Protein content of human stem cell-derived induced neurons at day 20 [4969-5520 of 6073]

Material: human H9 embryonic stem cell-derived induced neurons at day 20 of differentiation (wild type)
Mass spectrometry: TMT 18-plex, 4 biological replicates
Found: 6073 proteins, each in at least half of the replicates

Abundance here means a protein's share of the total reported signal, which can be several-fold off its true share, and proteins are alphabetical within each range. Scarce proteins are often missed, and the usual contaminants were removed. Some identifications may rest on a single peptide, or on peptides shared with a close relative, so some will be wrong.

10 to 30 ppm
gene	description
AATF	Protein AATF
ABCB7	Iron-sulfur clusters transporter ABCB7, mitochondrial
ABCC10	ATP-binding cassette sub-family C member 10
ABCC4	ATP-binding cassette sub-family C member 4
ABHD6	Monoacylglycerol lipase ABHD6
ABI1	Abl interactor 1
ABTB3	Ankyrin repeat- and BTB/POZ domain-containing protein 3
ACAA1	3-ketoacyl-CoA thiolase, peroxisomal
ACAP2	Arf-GAP with coiled-coil, ANK repeat and PH domain-containing protein 2
ACAP3	Arf-GAP with coiled-coil, ANK repeat and PH domain-containing protein 3
ACTR5	Actin-related protein 5
ACTR8	Actin-related protein 8
ADCK1	AarF domain-containing protein kinase 1
ADCK5	Uncharacterized aarF domain-containing protein kinase 5
AFTPH	Aftiphilin
AKAP7	A-kinase anchor protein 7 isoform gamma
AKT1S1	Proline-rich AKT1 substrate 1
ALKBH4	Alpha-ketoglutarate-dependent dioxygenase alkB homolog 4
ALKBH5	RNA demethylase ALKBH5
ALYREF	THO complex subunit 4
ANAPC16	Anaphase-promoting complex subunit 16
ANAPC5	Anaphase-promoting complex subunit 5
ANKRD13D	Ankyrin repeat domain-containing protein 13D
ANKRD26	Ankyrin repeat domain-containing protein 26
ANXA11	Annexin A11
ANXA6	A6NN80_HUMAN Annexin
ARHGAP26	Rho GTPase-activating protein 26
ARHGAP39	Rho GTPase-activating protein 39
ARHGEF10L	Rho guanine nucleotide exchange factor 10-like protein
ARL2BP	ADP-ribosylation factor-like protein 2-binding protein
ARMH4	Armadillo-like helical domain-containing protein 4
ARRB1	Beta-arrestin-1
ASRGL1	Isoaspartyl peptidase/L-asparaginase
ATG5	Autophagy protein 5
ATP13A2	Polyamine-transporting ATPase 13A2
ATP5J2-PTCD1	G3V325_HUMAN Pentatricopeptide repeat-containing protein 1, mitochondrial
ATP5MK	ATP synthase F(0) complex subunit k, mitochondrial
ATP5PF	ATP synthase peripheral stalk subunit F6, mitochondrial
AVEN	Cell death regulator Aven
B3GLCT	Beta-1,3-glucosyltransferase
B4GALT4	Beta-1,4-galactosyltransferase 4
BACH1	Transcription regulator protein BACH1
BICRA	BRD4-interacting chromatin-remodeling complex-associated protein
BIN3	Bridging integrator 3
BLOC1S1	Biogenesis of lysosome-related organelles complex 1 subunit 1
BLOC1S5	Biogenesis of lysosome-related organelles complex 1 subunit 5
BLTP2	Bridge-like lipid transfer protein family member 2
BMPR2	Bone morphogenetic protein receptor type-2
BRAT1	Integrator complex assembly factor BRAT1
BRF1	Transcription factor IIIB 90 kDa subunit
C19orf47	Uncharacterized protein C19orf47
C1GALT1	Glycoprotein-N-acetylgalactosamine 3-beta-galactosyltransferase 1
C1orf50	Uncharacterized protein C1orf50
CAAP1	Caspase activity and apoptosis inhibitor 1
CABIN1	Calcineurin-binding protein cabin-1
CAMK1	Calcium/calmodulin-dependent protein kinase type 1
CAMKMT	Calmodulin-lysine N-methyltransferase
CBX2	Chromobox protein homolog 2
CCDC117	Coiled-coil domain-containing protein 117
CCDC177	Coiled-coil domain-containing protein 177
CCDC8	Coiled-coil domain-containing protein 8
CCDC90B	Coiled-coil domain-containing protein 90B, mitochondrial
CCNL2	Cyclin-L2
CD55	Complement decay-accelerating factor
CDK12	Cyclin-dependent kinase 12
CDK7	Cyclin-dependent kinase 7
CDKAL1	Threonylcarbamoyladenosine tRNA methylthiotransferase
CDKL5	Cyclin-dependent kinase-like 5
CDKN1B	Cyclin-dependent kinase inhibitor 1B
CDKN2D	Cyclin-dependent kinase 4 inhibitor D
CDR2L	Cerebellar degeneration-related protein 2-like
CEND1	Cell cycle exit and neuronal differentiation protein 1
CENPC	Centromere protein C
CGN	Cingulin
CHD5	Chromodomain-helicase-DNA-binding protein 5
CHLSN	Protein cholesin
CHMP5	Charged multivesicular body protein 5
CIAO3	Cytosolic iron-sulfur assembly component 3
CILP2	Cartilage intermediate layer protein 2
CLCN4	H(+)/Cl(-) exchange transporter 4
CLP1	Polyribonucleotide 5'-hydroxyl-kinase Clp1
COMMD4	COMM domain-containing protein 4
COMMD5	COMM domain-containing protein 5
COQ5	2-methoxy-6-polyprenyl-1,4-benzoquinol methylase, mitochondrial
COX15	Heme A synthase COX15
COX19	Cytochrome c oxidase assembly protein COX19
COX7A2L	Cytochrome c oxidase subunit 7A2-like, mitochondrial
CSGALNACT2	Chondroitin sulfate N-acetylgalactosaminyltransferase 2
CSNK1G1	Casein kinase I isoform gamma-1
CUL9	Cullin-9
DCTN5	Dynactin subunit 5
DDX19A	ATP-dependent RNA helicase DDX19A
DDX28	Probable ATP-dependent RNA helicase DDX28
DDX39A	ATP-dependent RNA helicase DDX39A
DDX49	Probable ATP-dependent RNA helicase DDX49
DECR2	Peroxisomal 2,4-dienoyl-CoA reductase [(3E)-enoyl-CoA-producing]
DENND10	DENN domain-containing protein 10
DHFR	Dihydrofolate reductase
DHRS1	Dehydrogenase/reductase SDR family member 1
DHRS13	Dehydrogenase/reductase SDR family member 13
DHRS4	Dehydrogenase/reductase SDR family member 4
DHX35	Probable ATP-dependent RNA helicase DHX35
DNAJB5	DnaJ homolog subfamily B member 5
DNAJC21	DnaJ homolog subfamily C member 21
DNAJC5	DnaJ homolog subfamily C member 5
DNAJC9	DnaJ homolog subfamily C member 9
DNAL1	Dynein axonemal light chain 1
DPH5	Diphthine methyl ester synthase
DPM1	Dolichol-phosphate mannosyltransferase subunit 1
DR1	Protein Dr1
DTX3	Probable E3 ubiquitin-protein ligase DTX3
DYNLT1	Dynein light chain Tctex-type 1
DYSF	Dysferlin
EBAG9	Receptor-binding cancer antigen expressed on SiSo cells
EFNB3	Ephrin-B3
ELAVL4	ELAV-like protein 4
EMC7	Endoplasmic reticulum membrane protein complex subunit 7
ENTPD5	Nucleoside diphosphate phosphatase ENTPD5
EPB41L3	F5H7W5_HUMAN Band 4.1-like protein 3
ERCC5	DNA excision repair protein ERCC-5
ERO1B	ERO1-like protein beta
FAAH	Fatty-acid amide hydrolase 1
FAH	Fumarylacetoacetase
FAM131B	Protein FAM131B
FAM200B	Protein FAM200B
FBXL2	F-box/LRR-repeat protein 2
FBXO21	F-box only protein 21
FBXO41	F-box only protein 41
FEM1B	Protein fem-1 homolog B
FEZ1	Fasciculation and elongation protein zeta-1
GABBR1	Gamma-aminobutyric acid type B receptor subunit 1
GALE	UDP-glucose 4-epimerase
GALNT7	N-acetylgalactosaminyltransferase 7
GAN	Gigaxonin
GATC	Glutamyl-tRNA(Gln) amidotransferase subunit C, mitochondrial
GATD1	Glutamine amidotransferase-like class 1 domain-containing protein 1
GFM2	Ribosome-releasing factor 2, mitochondrial
GFOD2	Glucose-fructose oxidoreductase domain-containing protein 2
GHDC	GH3 domain-containing protein
GLE1	mRNA export factor GLE1
GLI3	Transcriptional activator GLI3
GM2A	Ganglioside GM2 activator
GMPPB	Mannose-1-phosphate guanylyltransferase catalytic subunit beta
GNG12	Guanine nucleotide-binding protein G(I)/G(S)/G(O) subunit gamma-12
GPRASP2	G-protein coupled receptor-associated sorting protein 2
GREB1	Protein GREB1
GRIA3	Glutamate receptor 3
GRWD1	Glutamate-rich WD repeat-containing protein 1
GTF2A2	Transcription initiation factor IIA subunit 2
GTF2H4	General transcription factor IIH subunit 4
GTF3C6	General transcription factor 3C polypeptide 6
GTPBP10	GTP-binding protein 10
GUCY1A2	Guanylate cyclase soluble subunit alpha-2
HDAC5	Histone deacetylase 5
HDHD5	Haloacid dehalogenase-like hydrolase domain-containing 5
HEATR3	HEAT repeat-containing protein 3
HECW1	E3 ubiquitin-protein ligase HECW1
HOMER2	Homer protein homolog 2
HPS3	BLOC-2 complex member HPS3
HSCB	Iron-sulfur cluster co-chaperone protein HscB
HYCC1	Hyccin
ICA1L	Islet cell autoantigen 1-like protein
IFNGR1	Interferon gamma receptor 1
IFT172	Intraflagellar transport protein 172 homolog
IGLON5	IgLON family member 5
ING3	Inhibitor of growth protein 3
IRF2BPL	Probable E3 ubiquitin-protein ligase IRF2BPL
IRF3	Interferon regulatory factor 3
ISCU	Iron-sulfur cluster assembly enzyme ISCU
ITM2C	Integral membrane protein 2C
IVNS1ABP	Influenza virus NS1A-binding protein
JAKMIP1	Janus kinase and microtubule-interacting protein 1
JMJD6	Bifunctional arginine demethylase and lysyl-hydroxylase JMJD6
JUND	Transcription factor JunD
KBTBD7	Kelch repeat and BTB domain-containing protein 7
KCNAB2	Voltage-gated potassium channel subunit beta-2
KDM2A	Lysine-specific demethylase 2A
KDM3A	Lysine-specific demethylase 3A
KDSR	3-ketodihydrosphingosine reductase
KEAP1	Kelch-like ECH-associated protein 1
KHDC4	KH homology domain-containing protein 4
KHK	Ketohexokinase
KIFAP3	Kinesin-associated protein 3
KMT2B	Histone-lysine N-methyltransferase 2B
KRI1	Protein KRI1 homolog
KTI12	Protein KTI12 homolog
LARP4	La-related protein 4
LCMT2	tRNA wybutosine-synthesizing protein 4
LFNG	Beta-1,3-N-acetylglucosaminyltransferase lunatic fringe
LHPP	Phospholysine phosphohistidine inorganic pyrophosphate phosphatase
LIMCH1	LIM and calponin homology domains-containing protein 1
LIMD2	LIM domain-containing protein 2
LIMS1	LIM and senescent cell antigen-like-containing domain protein 1
LIN54	Protein lin-54 homolog
LOXL1	Lysyl oxidase homolog 1
LPCAT4	Lysophospholipid acyltransferase LPCAT4
LRRC41	Leucine-rich repeat-containing protein 41
LRRC49	Leucine-rich repeat-containing protein 49
LYPLAL1	Lysophospholipase-like protein 1
MAFG	Transcription factor MafG
MAGT1	Dolichyl-diphosphooligosaccharide--protein glycosyltransferase subunit MAGT1
MALSU1	Mitochondrial assembly of ribosomal large subunit protein 1
MALT1	Mucosa-associated lymphoid tissue lymphoma translocation protein 1
MAP3K4	Mitogen-activated protein kinase kinase kinase 4
MAPK14	Mitogen-activated protein kinase 14
MBD2	Methyl-CpG-binding domain protein 2
MBTD1	MBT domain-containing protein 1
MCRIP1	Mapk-regulated corepressor-interacting protein 1
MED13L	Mediator of RNA polymerase II transcription subunit 13-like
MED16	Mediator of RNA polymerase II transcription subunit 16
MED20	Mediator of RNA polymerase II transcription subunit 20
MED22	Mediator of RNA polymerase II transcription subunit 22
MED25	Mediator of RNA polymerase II transcription subunit 25
MELTF	Melanotransferrin
MEN1	Menin
MEPCE	7SK snRNA methylphosphate capping enzyme
MEX3C	RNA-binding E3 ubiquitin-protein ligase MEX3C
MIEF1	Mitochondrial dynamics protein MIEF1
MINAR1	Major intrinsically disordered Notch2-binding receptor 1
MINDY2	Ubiquitin carboxyl-terminal hydrolase MINDY-2
MIPEP	Mitochondrial intermediate peptidase
MLLT1	Protein ENL
MOSPD3	Motile sperm domain-containing protein 3
MRPL17	Large ribosomal subunit protein bL17m
MRPL21	Large ribosomal subunit protein bL21m
MRPL23	Large ribosomal subunit protein uL23m
MRPL47	Large ribosomal subunit protein uL29m
MRPL57	Large ribosomal subunit protein mL63
MRPS10	Small ribosomal subunit protein uS10m
MSL3	MSL complex subunit 3
MTARC1	Mitochondrial amidoxime-reducing component 1
MTERF4	Transcription termination factor 4, mitochondrial
MTM1	Myotubularin
MTMR7	Phosphatidylinositol-3-phosphate phosphatase MTMR7
MTR	Methionine synthase
MVB12A	Multivesicular body subunit 12A
MYG1	MYG1 exonuclease
N4BP2	NEDD4-binding protein 2
NACC1	Nucleus accumbens-associated protein 1
NAV3	Neuron navigator 3
NCKAP5L	Nck-associated protein 5-like
NECAB1	N-terminal EF-hand calcium-binding protein 1
NELL2	Protein kinase C-binding protein NELL2
NEPRO	Nucleolus and neural progenitor protein
NEURL4	Neuralized-like protein 4
NLGN4X	Neuroligin-4, X-linked
NR2F6	Nuclear receptor subfamily 2 group F member 6
NRM	Nurim
NSL1	Kinetochore-associated protein NSL1 homolog
NSMCE2	E3 SUMO-protein ligase NSE2
NT5C	5'(3')-deoxyribonucleotidase, cytosolic type
NTRK1	High affinity nerve growth factor receptor
NUB1	NEDD8 ultimate buster 1
NUDT19	Acyl-coenzyme A diphosphatase NUDT19
ORC2	Origin recognition complex subunit 2
OSBPL5	Oxysterol-binding protein-related protein 5
OTC	Ornithine transcarbamylase, mitochondrial
PABPC5	Polyadenylate-binding protein 5
PALS1	Protein PALS1
PARP2	Poly [ADP-ribose] polymerase 2
PBLD	Phenazine biosynthesis-like domain-containing protein
PCDH15	Protocadherin-15
PCMTD1	Protein-L-isoaspartate O-methyltransferase domain-containing protein 1
PCNT	Pericentrin
PCP4L1	Purkinje cell protein 4-like protein 1
PCSK1N	ProSAAS
PDE6D	Retinal rod rhodopsin-sensitive cGMP 3',5'-cyclic phosphodiesterase subunit delta
PDK2	[Pyruvate dehydrogenase (acetyl-transferring)] kinase isozyme 2, mitochondrial
PEAK1	Inactive tyrosine-protein kinase PEAK1
PEX19	Peroxisomal biogenesis factor 19
PFKFB3	6-phosphofructo-2-kinase/fructose-2,6-bisphosphatase 3
PGS1	CDP-diacylglycerol--glycerol-3-phosphate 3-phosphatidyltransferase, mitochondrial
PHACTR1	Phosphatase and actin regulator 1
PIGK	GPI-anchor transamidase
PIK3R1	Phosphatidylinositol 3-kinase regulatory subunit alpha
PISD	Phosphatidylserine decarboxylase proenzyme, mitochondrial
PITHD1	PITH domain-containing protein 1
PLEKHA1	Pleckstrin homology domain-containing family A member 1
PLEKHA8	Pleckstrin homology domain-containing family A member 8
PLPP3	Phospholipid phosphatase 3
PMF1	Polyamine-modulated factor 1
PNKD	Probable thioesterase PNKD
PNMA1	Paraneoplastic antigen Ma1
PNO1	RNA-binding protein PNO1
POFUT1	GDP-fucose protein O-fucosyltransferase 1
POGLUT3	Protein O-glucosyltransferase 3
POLD1	DNA polymerase delta catalytic subunit
POLR1F	DNA-directed RNA polymerase I subunit RPA43
POLR3D	DNA-directed RNA polymerase III subunit RPC4
POLR3E	DNA-directed RNA polymerase III subunit RPC5
POLRMT	DNA-directed RNA polymerase, mitochondrial
POMGNT1	Protein O-linked-mannose beta-1,2-N-acetylglucosaminyltransferase 1
POP1	Ribonucleases P/MRP protein subunit POP1
POP4	Ribonuclease P protein subunit p29
POU3F1	POU domain, class 3, transcription factor 1
PPOX	Protoporphyrinogen oxidase
PRKAB2	5'-AMP-activated protein kinase subunit beta-2
PRKRIP1	PRKR-interacting protein 1
PRMT8	Protein arginine N-methyltransferase 8
PRPF40B	Pre-mRNA-processing factor 40 homolog B
PRR14L	Protein PRR14L
PRRT1	Proline-rich transmembrane protein 1
PTMA	Prothymosin alpha
QSER1	Glutamine and serine-rich protein 1
RAB11A	Ras-related protein Rab-11A
RAB11FIP1	Rab11 family-interacting protein 1
RAB30	Ras-related protein Rab-30
RAB39A	Ras-related protein Rab-39A
RAB3A	Ras-related protein Rab-3A
RAB9A	Ras-related protein Rab-9A
RAB9B	Ras-related protein Rab-9B
RABIF	Guanine nucleotide exchange factor MSS4
RALGAPA2	Ral GTPase-activating protein subunit alpha-2
RALGDS	Ral guanine nucleotide dissociation stimulator
RALGPS2	Ras-specific guanine nucleotide-releasing factor RalGPS2
RAP2B	Ras-related protein Rap-2b
RAVER1	E9PAU2_HUMAN Ribonucleoprotein PTB-binding 1
RBL2	Retinoblastoma-like protein 2
RBM7	RNA-binding protein 7
RCL1	RNA 3'-terminal phosphate cyclase-like protein
RCN3	Reticulocalbin-3
RELA	Transcription factor p65
REXO4	RNA exonuclease 4
RFC1	Replication factor C subunit 1
RGMA	Repulsive guidance molecule A
RGS3	Regulator of G-protein signaling 3
RHBDD2	Rhomboid domain-containing protein 2
RHOBTB1	Rho-related BTB domain-containing protein 1
RMND5A	E3 ubiquitin-protein transferase RMND5A
RNASEH2B	Ribonuclease H2 subunit B
RNF25	E3 ubiquitin-protein ligase RNF25
RNF31	E3 ubiquitin-protein ligase RNF31
ROR2	Tyrosine-protein kinase transmembrane receptor ROR2
RPF2	Ribosome production factor 2 homolog
RPL35	Large ribosomal subunit protein uL29
RPP25L	Ribonuclease P protein subunit p25-like protein
RPS23	Small ribosomal subunit protein uS12
RPS6KA6	Ribosomal protein S6 kinase alpha-6
RSPRY1	RING finger and SPRY domain-containing protein 1
RTL8C	Retrotransposon Gag-like protein 8C
RTN4IP1	NAD(P)H oxidoreductase RTN4IP1, mitochondrial
RUNX1T1	Protein CBFA2T1
SAP130	Histone deacetylase complex subunit SAP130
SARDH	Sarcosine dehydrogenase, mitochondrial
SASH1	SAM and SH3 domain-containing protein 1
SECISBP2L	Selenocysteine insertion sequence-binding protein 2-like
SELENOO	Protein adenylyltransferase SelO, mitochondrial
SENP6	Sentrin-specific protease 6
SFRP1	Secreted frizzled-related protein 1
SGSM2	Small G protein signaling modulator 2
SH3BP4	SH3 domain-binding protein 4
SLC12A9	Solute carrier family 12 member 9
SLC16A2	Monocarboxylate transporter 8
SLC22A23	Solute carrier family 22 member 23
SLC25A52	Mitochondrial nicotinamide adenine dinucleotide transporter SLC25A52
SLC30A9	Proton-coupled zinc antiporter SLC30A9, mitochondrial
SLC6A3	Sodium-dependent dopamine transporter
SLC7A5	Large neutral amino acids transporter small subunit 1
SMARCA2	SWI/SNF-related matrix-associated actin-dependent regulator of chromatin subfamily A member 2
SMPD4	Sphingomyelin phosphodiesterase 4
SNAP47	Synaptosomal-associated protein 47
SNX14	Sorting nexin-14
SPATA7	Spermatogenesis-associated protein 7
SPCS3	Signal peptidase complex subunit 3
SPOCK1	Testican-1
SPOCK2	Testican-2
SREBF2	Sterol regulatory element-binding protein 2
SS18	Protein SSXT
ST3GAL1	CMP-N-acetylneuraminate-beta-galactosamide-alpha-2,3-sialyltransferase 1
ST3GAL2	CMP-N-acetylneuraminate-beta-galactosamide-alpha-2,3-sialyltransferase 2
ST3GAL5	Lactosylceramide alpha-2,3-sialyltransferase
STIM2	Stromal interaction molecule 2
STMN3	Stathmin-3
STMN4	Stathmin-4
STRADB	STE20-related kinase adapter protein beta
STX6	Syntaxin-6
STXBP5L	E9PFI2_HUMAN Syntaxin-binding protein 5-like
SUDS3	Sin3 histone deacetylase corepressor complex component SDS3
SUMF2	Inactive C-alpha-formylglycine-generating enzyme 2
SUOX	Sulfite oxidase, mitochondrial
SURF1	Surfeit locus protein 1
SVOP	Synaptic vesicle 2-related protein
SYT11	Synaptotagmin-11
TAF4	Transcription initiation factor TFIID subunit 4
TANK	TRAF family member-associated NF-kappa-B activator
TATDN2	3'-5' RNA nuclease TATDN2
TBC1D4	TBC1 domain family member 4
TBCK	TBC domain-containing protein kinase-like protein
TBL2	Transducin beta-like protein 2
TCF3	Transcription factor E2-alpha
TEAD2	Transcriptional enhancer factor TEF-4
TERF1	Telomeric repeat-binding factor 1
TET2	Methylcytosine dioxygenase TET2
THG1L	Probable tRNA(His) guanylyltransferase
TIMM23B	Mitochondrial import inner membrane translocase subunit Tim23B
TIMP2	Metalloproteinase inhibitor 2
TLE3	Transducin-like enhancer protein 3
TM9SF4	Transmembrane 9 superfamily member 4
TMA16	Translation machinery-associated protein 16
TMEM209	Transmembrane protein 209
TMEM245	Transmembrane protein 245
TMEM70	Transmembrane protein 70, mitochondrial
TMEM94	Transmembrane protein 94
TMX4	Thioredoxin-related transmembrane protein 4
TNRC6C	Trinucleotide repeat-containing gene 6C protein
TPRG1L	Tumor protein p63-regulated gene 1-like protein
TRAPPC1	Trafficking protein particle complex subunit 1
TRAPPC13	Trafficking protein particle complex subunit 13
TRIM32	E3 ubiquitin-protein ligase TRIM32
TRIM67	Tripartite motif-containing protein 67
TRIP10	Cdc42-interacting protein 4
TRMT112	Multifunctional methyltransferase subunit TRM112-like protein
TRO	Trophinin
TSEN15	tRNA-splicing endonuclease subunit Sen15
TSTD2	Thiosulfate sulfurtransferase/rhodanese-like domain-containing protein 2
TTC3	E3 ubiquitin-protein ligase TTC3
TTC38	Tetratricopeptide repeat protein 38
TTLL1	Polyglutamylase complex subunit TTLL1
TUBGCP4	Gamma-tubulin complex component 4
TWNK	Twinkle mtDNA helicase
UBAC2	Ubiquitin-associated domain-containing protein 2
UBAP1	Ubiquitin-associated protein 1
UBE2L6	Ubiquitin/ISG15-conjugating enzyme E2 L6
UBE2S	Ubiquitin-conjugating enzyme E2 S
UBXN2A	UBX domain-containing protein 2A
ULK1	Serine/threonine-protein kinase ULK1
UQCRB	Cytochrome b-c1 complex subunit 7
USP32	Ubiquitin carboxyl-terminal hydrolase 32
UTP14A	U3 small nucleolar RNA-associated protein 14 homolog A
UTRN	Utrophin
VCPKMT	Protein N-lysine methyltransferase METTL21D
VPS13D	Intermembrane lipid transfer protein VPS13D
VPS9D1	VPS9 domain-containing protein 1
WASHC3	WASH complex subunit 3
WDCP	WD repeat and coiled-coil-containing protein
WDR13	WD repeat-containing protein 13
WDR46	WD repeat-containing protein 46
XPNPEP3	Xaa-Pro aminopeptidase 3
YEATS2	YEATS domain-containing protein 2
ZBED1	E3 SUMO-protein ligase ZBED1
ZBTB40	Zinc finger and BTB domain-containing protein 40
ZDHHC13	Palmitoyltransferase ZDHHC13
ZDHHC8	Palmitoyltransferase ZDHHC8
ZFP91	E3 ubiquitin-protein ligase ZFP91
ZFYVE26	Zinc finger FYVE domain-containing protein 26
ZFYVE27	Protrudin
ZMIZ1	Zinc finger MIZ domain-containing protein 1
ZNF358	Zinc finger protein 358
ZNF385A	Zinc finger protein 385A
ZNF787	Zinc finger protein 787
ZNG1A	Zinc-regulated GTPase metalloprotein activator 1A
ZSCAN18	Zinc finger and SCAN domain-containing protein 18

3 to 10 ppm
gene name	name
ABCA2	ATP-binding cassette sub-family A member 2
AGPAT2	1-acyl-sn-glycerol-3-phosphate acyltransferase beta
AMACR	Alpha-methylacyl-CoA racemase
ANAPC2	Anaphase-promoting complex subunit 2
ASPHD2	Aspartate beta-hydroxylase domain-containing protein 2
BBS1	BBSome complex member BBS1
BBX	HMG box transcription factor BBX
BCKDK	Branched-chain alpha-ketoacid dehydrogenase kinase
C12orf57	Protein C10
C1orf52	UPF0690 protein C1orf52
CDK5RAP2	CDK5 regulatory subunit-associated protein 2
CETN3	Centrin-3
CHST12	Carbohydrate sulfotransferase 12
CLMP	CXADR-like membrane protein
CLNS1A	Methylosome subunit pICln
COA6	Cytochrome c oxidase assembly factor 6 homolog
COG8	Conserved oligomeric Golgi complex subunit 8
COMMD3-BMI1	R4GMX3_HUMAN Protein COMMD3-BMI1
CPEB3	Cytoplasmic polyadenylation element-binding protein 3
CPSF4	Cleavage and polyadenylation specificity factor subunit 4
CXXC5	CXXC-type zinc finger protein 5
DAGLB	Diacylglycerol lipase-beta
DCUN1D3	DCN1-like protein 3
DDX51	ATP-dependent RNA helicase DDX51
DIRAS2	GTP-binding protein Di-Ras2
DLG2	Disks large homolog 2
DMAC2	Distal membrane-arm assembly complex protein 2
DMD	Dystrophin
DNAJB12	DnaJ homolog subfamily B member 12
EEF1AKMT1	EEF1A lysine methyltransferase 1
ENOX2	Ecto-NOX disulfide-thiol exchanger 2
EZH2	Histone-lysine N-methyltransferase EZH2
FABP7	Fatty acid-binding protein, brain
FAHD2A	Oxaloacetate tautomerase FAHD2A, mitochondrial
FAM110A	Protein FAM110A
FAM193A	Protein FAM193A
FAR1	Fatty acyl-CoA reductase 1
FGD1	FYVE, RhoGEF and PH domain-containing protein 1
FZD3	Frizzled-3
GLT8D1	Glycosyltransferase 8 domain-containing protein 1
GRIK2	Glutamate receptor ionotropic, kainate 2
HCN4	Potassium/sodium hyperpolarization-activated cyclic nucleotide-gated channel 4
IRAG1	Inositol 1,4,5-triphosphate receptor associated 1
KAT5	Histone acetyltransferase KAT5
LGALS1	Galectin-1
LIPE	Hormone-sensitive lipase
LMAN2L	VIP36-like protein
LRFN2	Leucine-rich repeat and fibronectin type-III domain-containing protein 2
LRRC4B	Leucine-rich repeat-containing protein 4B
MANEAL	Glycoprotein endo-alpha-1,2-mannosidase-like protein
MAX	Protein max
MKI67	Proliferation marker protein Ki-67
MRPL10	Large ribosomal subunit protein uL10m
MSRB2	Methionine-R-sulfoxide reductase B2, mitochondrial
MYO1E	Unconventional myosin-Ie
NOL4L	Nucleolar protein 4-like
NQO2	Ribosyldihydronicotinamide dehydrogenase [quinone]
PALM3	Paralemmin-3
PARS2	Probable proline--tRNA ligase, mitochondrial
PBX2	Pre-B-cell leukemia transcription factor 2
PCDHGB1	Protocadherin gamma-B1
PHF12	PHD finger protein 12
PLCD3	1-phosphatidylinositol 4,5-bisphosphate phosphodiesterase delta-3
POM121	Nuclear envelope pore membrane protein POM 121
PWWP2B	PWWP domain-containing protein 2B
R3HCC1	R3H and coiled-coil domain-containing protein 1
RAB12	Ras-related protein Rab-12
RAB26	Ras-related protein Rab-26
RASA2	Ras GTPase-activating protein 2
RELL1	RELT-like protein 1
RIC8B	Chaperone Ric-8B
RNASEH2C	Ribonuclease H2 subunit C
RUNDC3B	RUN domain-containing protein 3B
SCFD2	Sec1 family domain-containing protein 2
SECISBP2	Selenocysteine insertion sequence-binding protein 2
SGSM3	Small G protein signaling modulator 3
SLC35F1	Solute carrier family 35 member F1
SLC38A2	Sodium-coupled neutral amino acid symporter 2
SLC39A14	Metal cation symporter ZIP14
SLC9A9	Sodium/hydrogen exchanger 9
SMAD1	Mothers against decapentaplegic homolog 1
SRPX	Sushi repeat-containing protein SRPX
STK31	Serine/threonine-protein kinase 31
SULF2	Extracellular sulfatase Sulf-2
SUPT7L	STAGA complex 65 subunit gamma
TASOR	Protein TASOR
TDG	G/T mismatch-specific thymine DNA glycosylase
TECPR2	Tectonin beta-propeller repeat-containing protein 2
THY1	Thy-1 membrane glycoprotein
TMEM106B	Transmembrane protein 106B
TMUB1	Transmembrane and ubiquitin-like domain-containing protein 1
TRIM62	E3 ubiquitin-protein ligase TRIM62
TUSC3	Dolichyl-diphosphooligosaccharide--protein glycosyltransferase subunit TUSC3
TUT7	Terminal uridylyltransferase 7
UBE3B	Ubiquitin-protein ligase E3B
WDR74	WD repeat-containing protein 74
WNK3	Serine/threonine-protein kinase WNK3
YIPF3	Protein YIPF3
ZFC3H1	Zinc finger C3H1 domain-containing protein
ZNF521	Zinc finger protein 521